# OPG090 – DNA-directed RNA polymerase 7 kDa subunit in Vaccinia virus

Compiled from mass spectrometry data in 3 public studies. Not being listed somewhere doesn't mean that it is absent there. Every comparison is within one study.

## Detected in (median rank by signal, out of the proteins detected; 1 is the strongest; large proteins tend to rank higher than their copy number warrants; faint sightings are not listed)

• HFFF-TERT fibroblasts (Homo sapiens with Vaccinia virus)	#1300 of 6500 (2 studies, 1200 to 1400)
• THP-1 macrophages (Homo sapiens with Vaccinia virus)	#3200 of 7200 (1 study)

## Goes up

• vaccinia virus 4 h vs 18 h mock — human HFFF-TERT fibroblasts — 2.5x (n=3)
• vaccinia virus 6 h vs 18 h mock — human HFFF-TERT fibroblasts — 5.8x (n=3)
• vaccinia virus 8 h vs 18 h mock — human HFFF-TERT fibroblasts — 9x (n=3)
• vaccinia virus 12 h vs 18 h mock — human HFFF-TERT fibroblasts — 13x (n=3); this study has 2 more such comparisons
• MVA infection (2 h) vs mock-infected — human HFFF-TERT telomerase-immortalised foreskin fibroblasts — 10x (n=2)
• MVA infection (4 h) vs mock-infected — human HFFF-TERT telomerase-immortalised foreskin fibroblasts — 9.1x (n=2)
• MVA infection (8 h) vs mock-infected — human HFFF-TERT telomerase-immortalised foreskin fibroblasts — 7.8x (n=2)
• MVA infection (12 h) vs mock-infected — human HFFF-TERT telomerase-immortalised foreskin fibroblasts — 8.9x (n=2); this study has 2 more such comparisons
• vvDD-IL15 vaccinia virus infection vs mock — human PANC-1 pancreatic carcinoma cells — 3.9x (n=4)
• vvDD-IL2 vaccinia virus infection vs mock — human PANC-1 pancreatic carcinoma cells — 3.2x (n=4)
• MVA infection (4 h) vs mock-infected (4 h) — PMA-differentiated human THP-1 macrophages — 58x (n=2)
• MVA infection (12 h) vs mock-infected (12 h) — PMA-differentiated human THP-1 macrophages — 73x (n=2)
• MVA infection with cytosine arabinoside (12 h) vs mock-infected (12 h) — PMA-differentiated human THP-1 macrophages — 74x (n=2)

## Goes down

• MG132 (from 2 h after infection) vs no MG132, in vaccinia virus infection at 12 h — human HFFF-TERT fibroblasts — 2.2x (n=3)